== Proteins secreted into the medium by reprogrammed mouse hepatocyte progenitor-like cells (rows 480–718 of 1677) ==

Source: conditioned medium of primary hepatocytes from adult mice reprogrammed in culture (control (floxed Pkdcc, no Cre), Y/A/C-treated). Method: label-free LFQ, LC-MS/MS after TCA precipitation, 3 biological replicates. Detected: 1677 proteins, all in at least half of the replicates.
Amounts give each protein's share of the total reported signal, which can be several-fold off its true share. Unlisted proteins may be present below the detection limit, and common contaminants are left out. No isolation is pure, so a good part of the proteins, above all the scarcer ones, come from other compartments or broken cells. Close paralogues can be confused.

gene,accession,description,share (ppm),usual location
Mgat5,Q8R4G6,"Alpha-1,6-mannosylglycoprotein 6-beta-N-acetylglucosaminyltransferase A",110,Golgi and perikaryon
Serpina11,Q8CIE0,Serpin A11,110,secreted
Ppp2r1a,Q76MZ3,Serine/threonine-protein phosphatase 2A 65 kDa regulatory subunit A alpha isoform,110,cytoplasm and nucleus
Cct2,P80314,T-complex protein 1 subunit beta,110,cytoplasm
H2-Q8,P14430,"H-2 class I histocompatibility antigen, Q8 alpha chain",110,membrane
Mvp,Q9EQK5,Major vault protein,110,cytoplasm and nucleus
Otub1,Q7TQI3,Ubiquitin thioesterase OTUB1,110,cytoplasm
Gars1,Q9CZD3,Glycine--tRNA ligase,110,cytoplasm and mitochondrion
Ass1,P16460,Argininosuccinate synthase,110,cytoplasm and cytosol
Paics,Q9DCL9,Bifunctional phosphoribosylaminoimidazole carboxylase/phosphoribosylaminoimidazole succinocarboxamide synthetase,110,
Rarres2,Q9DD06,Retinoic acid receptor responder protein 2,110,secreted
Igsf8,Q8R366,Immunoglobulin superfamily member 8,110,cell membrane
Met,P16056,Hepatocyte growth factor receptor,110,membrane
Cx3cl1,O35188,Fractalkine,110,cell membrane and secreted
Lman2,Q9DBH5,Vesicular integral-membrane protein VIP36,110,Golgi
Cs,Q9CZU6,"Citrate synthase, mitochondrial",110,mitochondrion
Lasp1,Q61792,LIM and SH3 domain protein 1,110,cytoplasm and cell cortex
Psmd5,Q8BJY1,26S proteasome non-ATPase regulatory subunit 5,110,
Anxa3,O35639,Annexin A3,100,
Rpl15,Q9CZM2,Large ribosomal subunit protein eL15,100,cytoplasm
Dpp7,Q9ET22,Dipeptidyl peptidase 2,100,lysosome and cytoplasmic vesicle
Aldh7a1,Q9DBF1,Alpha-aminoadipic semialdehyde dehydrogenase,100,cytoplasm and cytosol
Grn,P28798,Progranulin,100,secreted and lysosome
Rpl4,Q9D8E6,Large ribosomal subunit protein uL4,100,cytoplasm
Rpl30,P62889,Large ribosomal subunit protein eL30,100,cytoplasm
Rps18,P62270,Small ribosomal subunit protein uS13,100,cytoplasm
Psma7,Q9Z2U0,Proteasome subunit alpha type-7,100,cytoplasm and nucleus
Rps11,P62281,Small ribosomal subunit protein uS17,100,cytoplasm and nucleus
Cd109,Q8R422,CD109 antigen,100,cell membrane
Naga,Q9QWR8,Alpha-N-acetylgalactosaminidase,100,lysosome
Capza2,P47754,F-actin-capping protein subunit alpha-2,100,
Psmd13,Q9WVJ2,26S proteasome non-ATPase regulatory subunit 13,100,
Eif5a/Eif5a2,P63242,Eukaryotic translation initiation factor 5A-1,100,cytoplasm and nucleus
Itih5,Q8BJD1,Inter-alpha-trypsin inhibitor heavy chain H5,99,secreted
Rps16,P14131,Small ribosomal subunit protein uS9,98,cytoplasm and nucleus
Pcbp1,P60335,Poly(rC)-binding protein 1,97,nucleus and cytoplasm
Cxcl12,P40224,Stromal cell-derived factor 1,97,secreted
Nit2,Q9JHW2,Omega-amidase NIT2,97,cytoplasm
Lipa,Q9Z0M5,Lysosomal acid lipase/cholesteryl ester hydrolase,97,lysosome
Snd1,Q78PY7,Staphylococcal nuclease domain-containing protein 1,97,cytoplasm and nucleus
Galnt4,O08832,Polypeptide N-acetylgalactosaminyltransferase 4,97,Golgi
Ywhah,P68510,14-3-3 protein eta,96,cytoplasm
Dnajb11,Q99KV1,DnaJ homolog subfamily B member 11,96,endoplasmic reticulum
Srgap2,Q91Z67,SLIT-ROBO Rho GTPase-activating protein 2,96,cell membrane and cell projection
Arpc4,P59999,Actin-related protein 2/3 complex subunit 4,96,cytoplasm and cytoskeleton
Ak2,Q9WTP6,"Adenylate kinase 2, mitochondrial",96,mitochondrion
Ddt,O35215,D-dopachrome decarboxylase,96,cytoplasm
Ltbp1,Q8CG19,Latent-transforming growth factor beta-binding protein 1,96,secreted and extracellular space
Pcsk6,F6XJP7,Proprotein convertase subtilisin/kexin type 6,96,
Gla,P51569,Alpha-galactosidase A,95,lysosome
Prkcsh,O08795,Glucosidase 2 subunit beta,95,endoplasmic reticulum
Gba1,P17439,Lysosomal acid glucosylceramidase,95,lysosome
Rdx,P26043,Radixin,95,cell membrane and cytoplasm
Cycs,P62897,"Cytochrome c, somatic",94,mitochondrion
Hadh,Q61425,"Hydroxyacyl-coenzyme A dehydrogenase, mitochondrial",94,mitochondrion and nucleus
Sfpq,Q8VIJ6,"Splicing factor, proline- and glutamine-rich",94,nucleus and cytoplasm
S100a11,P50543,Protein S100-A11,93,cytoplasm and nucleus
Sod2,P09671,"Superoxide dismutase [Mn], mitochondrial",93,mitochondrion
Septin2,P42208,Septin-2,93,cytoplasm and cytoskeleton
Anp32a,O35381,Acidic leucine-rich nuclear phosphoprotein 32 family member A,93,nucleus and cytoplasm
Cxcl5,P50228,C-X-C motif chemokine 5,92,secreted
Ldlr,P35951,Low-density lipoprotein receptor,91,cell membrane and membrane
Rhoa,Q9QUI0,Transforming protein RhoA,91,cell membrane and cytoplasm
Eif3a,P23116,Eukaryotic translation initiation factor 3 subunit A,91,cytoplasm and cytoskeleton
St13,Q99L47,Hsc70-interacting protein,91,cytoplasm
Copb2,O55029,Coatomer subunit beta',90,cytoplasm and cytosol
Rps8,P62242,Small ribosomal subunit protein eS8,90,cytoplasm and membrane
B3GNT2,Q9Z222,"N-acetyllactosaminide beta-1,3-N-acetylglucosaminyltransferase 2",90,Golgi
Gm2a,Q60648,Ganglioside GM2 activator,90,lysosome
Eif2s3x/Eif2s3y,Q9Z0N1,"Eukaryotic translation initiation factor 2 subunit 3, X-linked",89,cytoplasm and cytosol
Ak3,Q9WTP7,"GTP:AMP phosphotransferase AK3, mitochondrial",89,mitochondrion
Pdia6,Q922R8,Protein disulfide-isomerase A6,89,endoplasmic reticulum and cell membrane
Aars1,Q8BGQ7,"Alanine--tRNA ligase, cytoplasmic",89,cytoplasm and nucleus
Vnn3,Q9QZ25,Vascular non-inflammatory molecule 3,89,cell membrane
Uggt1,Q6P5E4,UDP-glucose:glycoprotein glucosyltransferase 1,88,endoplasmic reticulum
Rps3a,P97351,Small ribosomal subunit protein eS1,88,cytoplasm and nucleus
Pabpc1,P29341,Polyadenylate-binding protein 1,88,cytoplasm and stress granule
Dhx9,O70133,ATP-dependent RNA helicase A,88,nucleus and nucleoplasm
Ap2b1,Q9DBG3,AP-2 complex subunit beta,88,cell membrane and membrane
Fabp1,P12710,"Fatty acid-binding protein, liver",87,cytoplasm
Pklr,P53657,Pyruvate kinase PKLR,87,
Clic4,Q9QYB1,Chloride intracellular channel protein 4,87,cytoplasm and cytoskeleton
Ywhab,Q9CQV8,14-3-3 protein beta/alpha,87,cytoplasm and melanosome
Cotl1,Q9CQI6,Coactosin-like protein,86,cytoplasm and cytoskeleton
Arpc1b,Q9WV32,Actin-related protein 2/3 complex subunit 1B,86,cytoplasm and cytoskeleton
Coro1b,Q9WUM3,Coronin-1B,86,cytoplasm and cytoskeleton
Tuba4a,P68368,Tubulin alpha-4A chain,85,cytoplasm and cytoskeleton
Ddx5,Q61656,Probable ATP-dependent RNA helicase DDX5,85,nucleus and nucleolus
Prcp,Q7TMR0,Lysosomal Pro-X carboxypeptidase,85,lysosome
Ddb1,Q3U1J4,DNA damage-binding protein 1,85,cytoplasm and nucleus
Eci1,P42125,"Enoyl-CoA delta isomerase 1, mitochondrial",84,mitochondrion
Rtn4,Q99P72,Reticulon-4,84,endoplasmic reticulum and cell membrane
Capzb,P47757,F-actin-capping protein subunit beta,84,cytoplasm and cytoskeleton
Gpld1,O70362,Phosphatidylinositol-glycan-specific phospholipase D,84,secreted
Ncam1,P13595,Neural cell adhesion molecule 1,84,cell membrane
Tgfb3,P17125,Transforming growth factor beta-3 proprotein,83,secreted and extracellular space
Tpt1,P63028,Translationally-controlled tumor protein,83,cytoplasm
Psmb1,O09061,Proteasome subunit beta type-1,83,cytoplasm and nucleus
St3gal4,Q91Y74,"CMP-N-acetylneuraminate-beta-galactosamide-alpha-2,3-sialyltransferase 4",83,Golgi
Ap2a2,P17427,AP-2 complex subunit alpha-2,82,cell membrane and membrane
Rpl5,P47962,Large ribosomal subunit protein uL18,82,cytoplasm and nucleus
Angptl8,Q8R1L8,Angiopoietin-like protein 8,82,secreted
Dnajc3,Q91YW3,DnaJ homolog subfamily C member 3,82,endoplasmic reticulum
Tor1b,Q9ER41,Torsin-1B,81,endoplasmic reticulum and nucleus
Ifnar2,O35664,Interferon alpha/beta receptor 2,81,cell membrane and secreted
Akr7a2,Q8CG76,Aflatoxin B1 aldehyde reductase member 2,81,mitochondrion and Golgi
Ptgds,O09114,Prostaglandin-H2 D-isomerase,81,rough endoplasmic reticulum and nucleus
Nucb2,P81117,Nucleobindin-2,80,cytoplasm and perikaryon
Impa1,O55023,Inositol monophosphatase 1,80,cytoplasm
Cryz,P47199,Quinone oxidoreductase,80,cytoplasm
Chid1,Q922Q9,Chitinase domain-containing protein 1,79,secreted and lysosome
Vps26a,P40336,Vacuolar protein sorting-associated protein 26A,79,cytoplasm and endosome membrane
Gclm,O09172,Glutamate--cysteine ligase regulatory subunit,79,
Tfrc,Q62351,Transferrin receptor protein 1,79,cell membrane and melanosome
H2az2/H2az1,Q3THW5,Histone H2A.V,79,nucleus and chromosome
Gstm2,P15626,Glutathione S-transferase Mu 2,79,cytoplasm
Comt,O88587,Catechol O-methyltransferase,78,cytoplasm and cell membrane
Dpp3,Q99KK7,Dipeptidyl peptidase 3,78,cytoplasm and cytosol
Glod4,Q9CPV4,Glyoxalase domain-containing protein 4,78,mitochondrion
Vwa5a,Q99KC8,von Willebrand factor A domain-containing protein 5A,78,
Hnrnpm,Q9D0E1,Heterogeneous nuclear ribonucleoprotein M,77,nucleus
Cenpf,E9Q3P4,Centromere protein F,77,
Ccdc80,Q8R2G6,Coiled-coil domain-containing protein 80,77,secreted and extracellular space
Blvrb,Q923D2,Flavin reductase (NADPH),77,cytoplasm
Vegfa,Q00731,"Vascular endothelial growth factor A, long form",77,cytoplasm and nucleus
Psma5,Q9Z2U1,Proteasome subunit alpha type-5,76,cytoplasm and nucleus
Ccn4,O54775,CCN family member 4,76,secreted
Ccl6,P27784,C-C motif chemokine 6,76,secreted
Sh3bgrl,Q9JJU8,Adapter Sh3bgrl,75,cytoplasm and cytosol
Twf1,Q91YR1,Twinfilin-1,75,cytoplasm and cytoskeleton
Ube2n,P61089,Ubiquitin-conjugating enzyme E2 N,75,nucleus and cytoplasm
Ube2v2,Q9D2M8,Ubiquitin-conjugating enzyme E2 variant 2,74,
Spr,Q64105,Sepiapterin reductase,74,cytoplasm
Lsr,Q99KG5,Lipolysis-stimulated lipoprotein receptor,74,cell membrane and cell junction
Ddah1,Q9CWS0,"N(G),N(G)-dimethylarginine dimethylaminohydrolase 1",74,
Scpep1,Q920A5,Retinoid-inducible serine carboxypeptidase,74,secreted
Pcbd1,P61458,Pterin-4-alpha-carbinolamine dehydratase,74,cytoplasm and nucleus
Vars1,Q9Z1Q9,Valine--tRNA ligase,74,
Lars1,Q8BMJ2,"Leucine--tRNA ligase, cytoplasmic",74,cytoplasm
Arcn1,Q5XJY5,Coatomer subunit delta,74,cytoplasm and Golgi
Atp6v1b2,P62814,"V-type proton ATPase subunit B, brain isoform",73,apical cell membrane and melanosome
Q91V76,Q91V76,Ester hydrolase C11orf54 homolog,73,nucleus and cytoplasm
Eef1d,P57776,Elongation factor 1-delta,73,nucleus
Rad23b,P54728,UV excision repair protein RAD23 homolog B,73,nucleus and cytoplasm
Copb1,Q9JIF7,Coatomer subunit beta,73,cytoplasm and Golgi
FRRS1,Q8K385,Ferric-chelate reductase 1,72,membrane
Cttn,Q60598,Src substrate cortactin,72,cytoplasm and cytoskeleton
Psmd12,Q9D8W5,26S proteasome non-ATPase regulatory subunit 12,72,
St14,P56677,Suppressor of tumorigenicity 14 protein homolog,72,membrane
Hnrnpa1,P49312,Heterogeneous nuclear ribonucleoprotein A1,72,nucleus and cytoplasm
Fh,P97807,"Fumarate hydratase, mitochondrial",71,mitochondrion and cytoplasm
Prep,Q9QUR6,Prolyl endopeptidase,70,cytoplasm
Chrd,Q9Z0E2,Chordin,70,secreted
Erp44,Q9D1Q6,Endoplasmic reticulum resident protein 44,70,endoplasmic reticulum
Olfml2b,Q3V1G4,Olfactomedin-like protein 2B,70,secreted
Gdi1,P50396,Rab GDP dissociation inhibitor alpha,70,cytoplasm and Golgi
Dld,O08749,"Dihydrolipoyl dehydrogenase, mitochondrial",70,mitochondrion and nucleus
Rplp2,P99027,Large ribosomal subunit protein P2,70,
Flrt3,Q8BGT1,Leucine-rich repeat transmembrane protein FLRT3,69,cell membrane and presynaptic cell membrane
Cse1l,Q9ERK4,Exportin-2,69,cytoplasm and nucleus
Pafah1b1,P63005,Platelet-activating factor acetylhydrolase IB subunit beta,69,cytoplasm and cytoskeleton
Txnl1,Q8CDN6,Thioredoxin-like protein 1,69,cytoplasm and nucleus
Ctbs,Q8R242,Di-N-acetylchitobiase,69,lysosome
Glrx3,Q9CQM9,Glutaredoxin-3,68,cytoplasm and cytosol
Rpl14,Q9CR57,Large ribosomal subunit protein eL14,68,cytoplasm
Ptgr1,Q91YR9,Prostaglandin reductase 1,68,cytoplasm
Igf1,P05017,Insulin-like growth factor 1,68,secreted
Sema4a,Q62178,Semaphorin-4A,68,cell membrane
Rps7,P62082,Small ribosomal subunit protein eS7,68,cytoplasm and cytoskeleton
Ppp2cb,P62715,Serine/threonine-protein phosphatase 2A catalytic subunit beta isoform,68,cytoplasm and nucleus
Pgls,Q9CQ60,6-phosphogluconolactonase,67,cytoplasm
Aldh9a1,Q9JLJ2,4-trimethylaminobutyraldehyde dehydrogenase,67,cytoplasm and cytosol
Arf1/Arf3/Arf2,P84078,ADP-ribosylation factor 1,67,Golgi and synapse
Chst14,Q80V53,Carbohydrate sulfotransferase 14,67,Golgi
Tpm1,P58771,Tropomyosin alpha-1 chain,67,cytoplasm and cytoskeleton
Rbmxl1,Q91VM5,"RNA binding motif protein, X-linked-like-1",66,nucleus
Nme1,P15532,Nucleoside diphosphate kinase A,66,cytoplasm and nucleus
Siae,P70665,Sialate O-acetylesterase,66,lysosome and cytoplasm
Psma4,Q9R1P0,Proteasome subunit alpha type-4,66,cytoplasm and nucleus
Ckb,Q04447,Creatine kinase B-type,66,cytoplasm and cytosol
Ces2g,E9PV38,Carboxylic ester hydrolase,66,
Rpl10a,P53026,Large ribosomal subunit protein uL1,66,cytoplasm
Psmd1,Q3TXS7,26S proteasome non-ATPase regulatory subunit 1,66,
Cmpk1,Q9DBP5,UMP-CMP kinase,66,nucleus and cytoplasm
Ang,P21570,Angiogenin,66,secreted and nucleus
Inhca,Q9DBD0,Inhibitor of carbonic anhydrase,65,secreted
Pepd,Q11136,Xaa-Pro dipeptidase,65,
Galc,P54818,Galactocerebrosidase,65,lysosome
Dnpep,Q9Z2W0,Aspartyl aminopeptidase,65,cytoplasm
Efna1,P52793,Ephrin-A1,65,cell membrane and secreted
Anxa6,P14824,Annexin A6,65,cytoplasm and melanosome
Ccl7,Q03366,C-C motif chemokine 7,65,secreted
Tfpi,O54819,Tissue factor pathway inhibitor,65,secreted
Rgn,Q64374,Regucalcin,64,cytoplasm
Itgb1,P09055,Integrin beta-1,64,cell membrane and cell projection
Alad,P10518,Delta-aminolevulinic acid dehydratase,64,cytoplasm and cytosol
Rps24,P62849,Small ribosomal subunit protein eS24,64,cytoplasm and nucleus
Tubb2a,Q7TMM9,Tubulin beta-2A chain,64,cytoplasm and cytoskeleton
Ddx19a,Q61655,ATP-dependent RNA helicase DDX19A,64,cytoplasm and nucleus
Erap1,Q9EQH2,Endoplasmic reticulum aminopeptidase 1,63,endoplasmic reticulum
Bpnt1,Q9Z0S1,"3'(2'),5'-bisphosphate nucleotidase 1",63,
Pdgfd,Q925I7,Platelet-derived growth factor D,63,secreted
Adamts7,Q68SA9,A disintegrin and metalloproteinase with thrombospondin motifs 7,63,secreted and extracellular space
Hnrnpab,Q99020,Heterogeneous nuclear ribonucleoprotein A/B,63,nucleus and cytoplasm
Ctsc,P97821,Dipeptidyl peptidase 1,63,lysosome
Naxe,Q8K4Z3,NAD(P)H-hydrate epimerase,63,mitochondrion and secreted
C1qc,Q02105,Complement C1q subcomponent subunit C,62,secreted and cell surface
Syncrip,Q7TMK9,Heterogeneous nuclear ribonucleoprotein Q,62,nucleus and nucleoplasm
Mmp14,P53690,Matrix metalloproteinase-14,62,cell membrane and melanosome
Ube2l3,P68037,Ubiquitin-conjugating enzyme E2 L3,62,nucleus and cytoplasm
Spp2,Q8K1I3,Secreted phosphoprotein 24,62,secreted
Lgals9,O08573,Galectin-9,61,cytoplasm and nucleus
Timm50,Q9D880,Mitochondrial import inner membrane translocase subunit TIM50,61,mitochondrion
Angptl4,Q9Z1P8,Angiopoietin-related protein 4,61,secreted and extracellular space
Dpysl3,Q62188,Dihydropyrimidinase-related protein 3,61,cytoplasm and cell projection
Atox1,O08997,Copper transport protein ATOX1,61,
Rpl9,P51410,Large ribosomal subunit protein uL6,61,cytoplasm
Prmt1,Q9JIF0,Protein arginine N-methyltransferase 1,60,nucleus and nucleoplasm
Pdlim5,Q8CI51,PDZ and LIM domain protein 5,60,postsynaptic density and presynapse
Septin11,Q8C1B7,Septin-11,60,cytoplasm and cytoskeleton
Rpl7a,P12970,Large ribosomal subunit protein eL8,60,cytoplasm
Ptgfrn,Q9WV91,Prostaglandin F2 receptor negative regulator,60,endoplasmic reticulum and Golgi
Rps13,P62301,Small ribosomal subunit protein uS15,60,cytoplasm and nucleus
Pgrmc1,O55022,Membrane-associated progesterone receptor component 1,60,microsome membrane and endoplasmic reticulum
Bmp6,P20722,Bone morphogenetic protein 6,59,secreted
Bloc1s5,Q8R015,Biogenesis of lysosome-related organelles complex 1 subunit 5,59,
Eif3e,P60229,Eukaryotic translation initiation factor 3 subunit E,59,cytoplasm and nucleus
Sf3b3,Q921M3,Splicing factor 3B subunit 3,59,nucleus
Anxa4,P97429,Annexin A4,59,zymogen granule membrane
Pter,Q60866,N-acetyltaurine hydrolase,59,cytoplasm and cytosol
Eif3f,Q9DCH4,Eukaryotic translation initiation factor 3 subunit F,59,cytoplasm
Cxcl1,P12850,Growth-regulated alpha protein,59,secreted
Serpinb9b,Q9DAV6,R86,58,
Fus,P56959,RNA-binding protein FUS,58,nucleus
Selenof,Q9ERR7,Selenoprotein F,58,endoplasmic reticulum
Plau,P06869,Urokinase-type plasminogen activator,58,secreted
Ctnnb1,Q02248,Catenin beta-1,58,cytoplasm and nucleus
Sema5a,Q62217,Semaphorin-5A,58,membrane
Naca,P70670,"Nascent polypeptide-associated complex subunit alpha, muscle-specific form",58,cytoplasm and nucleus